# Caenorhabditis elegans nova-1 KH domain-containing protein

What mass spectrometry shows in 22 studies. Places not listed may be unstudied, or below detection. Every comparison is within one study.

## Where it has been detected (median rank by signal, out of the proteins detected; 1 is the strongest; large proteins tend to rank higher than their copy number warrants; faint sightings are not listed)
* embryo: no. 350 of 1900 (1 study)
* whole worm: no. 340 of 1400 (1 study)
* whole organism: no. 910 of 4800 (4 studies, 640 to 1400)
* whole animal: no. 1100 of 4700 (4 studies, 850 to 2700)
* young adult: no. 1200 of 5200 (2 studies, 780 to 1600)
* whole body: no. 1200 of 4900 (4 studies, 730 to 2300)
* gonad: no. 860 of 2500 (1 study)
* L4 larva: no. 910 of 1700 (1 study)
* adult worm: no. 1100 of 2100 (1 study)
* intestine: no. 1300 of 2100 (1 study)

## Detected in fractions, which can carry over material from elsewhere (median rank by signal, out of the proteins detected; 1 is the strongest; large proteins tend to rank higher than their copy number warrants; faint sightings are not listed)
* whole-animal lysate, soluble fraction: no. 370 of 4000 (1 study)
* whole-animal lysate, insoluble fraction: no. 630 of 2700 (1 study)

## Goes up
* whole L1 larvae of Caenorhabditis elegans (wild type N2); UV-B (60 mJ/cm2, 6 h) vs mock treatment: 1.5× (n=5)
* whole L1 larvae of Caenorhabditis elegans lin-52(n771) mutants; UV-B (60 mJ/cm2, 6 h) vs mock treatment: 1.6× (n=5)
* whole Caenorhabditis elegans worms; ufd-3 mutant vs wild type: 1.6× (n=3)

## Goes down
* single whole adult Caenorhabditis elegans worms; adult day 5 vs adult day 1: 1.7× (n=11)
* insoluble fraction of lysate from non-synchronized hsp-17 deletion Caenorhabditis elegans heated at 37 °C; added Hsp16.2 vs no added chaperone: 2.7× (n=4)
* insoluble fraction of lysate from non-synchronized hsp-17 deletion Caenorhabditis elegans heated at 37 °C; added Sip1 vs no added chaperone: 3.3× (n=4)

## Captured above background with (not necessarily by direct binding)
* immunoprecipitates from wild-type Caenorhabditis elegans at day 5 of adulthood; anti-Lys48-linked polyubiquitin IP vs anti-FLAG control IP: 8.8× (n=3)
* streptavidin pull-downs of biotinylated proteins from whole L4/young adult Caenorhabditis elegans MP3 strain; SUTU-7::TurboID pull-down vs SEC-61.B TurboID control: 4.1× (n=3)
* oligo(dT) pull-downs from young adult vhl-1(ok161) mutant Caenorhabditis elegans worms; UV-crosslinked vs non-crosslinked oligo(dT) capture, vhl-1(ok161) mutant: 7.7× (n=2)

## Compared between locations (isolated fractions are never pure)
* Caenorhabditis elegans; gonad vs intestine, single-worm tissue: 2.5× higher (n=6)
* Caenorhabditis elegans; gonad vs intestine, tissue pooled from five worms: 1.9× higher (n=4)
* Caenorhabditis elegans; gonad vs intestine: 2.6× higher (n=3)